Title: cspA (Major cold shock protein CspA), Pseudomonas aeruginosa [P95459]

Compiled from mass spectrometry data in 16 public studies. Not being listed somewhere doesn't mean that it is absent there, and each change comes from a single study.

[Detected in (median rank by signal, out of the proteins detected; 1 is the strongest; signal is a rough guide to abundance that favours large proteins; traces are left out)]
- intracellular in epithelial cells (Pseudomonas aeruginosa with Homo sapiens): no. 120 of 4200 (1 study)
- cultured cells: no. 230 of 2300 (11 studies, middle half 76 to 710)
- cultured cells (Pseudomonas aeruginosa with Pseudomonas phage phiKZ): no. 300 of 3000 (2 studies, 100 to 510)
- cultured cells (Pseudomonas aeruginosa with Pseudomonas phage WCHPA-P1): no. 570 of 3400 (1 study)
- cultured cells (Pseudomonas aeruginosa with Achromobacter xylosoxidans): no. 590 of 840 (1 study)

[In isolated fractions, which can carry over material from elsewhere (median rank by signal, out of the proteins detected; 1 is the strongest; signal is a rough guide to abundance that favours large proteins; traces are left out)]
- cultured cells, soluble fraction: no. 68 of 2200 (1 study)
- cultured cells, membranes: no. 590 of 3600 (1 study)

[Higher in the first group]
- Pseudomonas aeruginosa clinical isolate LESB58 grown in cation-adjusted Mueller-Hinton broth; hydrogen peroxide (2 h) vs untreated 2 h control: 1.8× (n=4)
- Pseudomonas aeruginosa cultured in LB medium to early stationary phase; oxaborole-resistant mutant 10 vs wild type: 2.8× (n=4)
- Pseudomonas aeruginosa cultured in LB medium to early stationary phase; oxaborole-resistant mutant 11 vs wild type: 2.2× (n=4)
- Pseudomonas aeruginosa PAO1 cells; 10 µM D3 vs DMSO: 2× (n=4)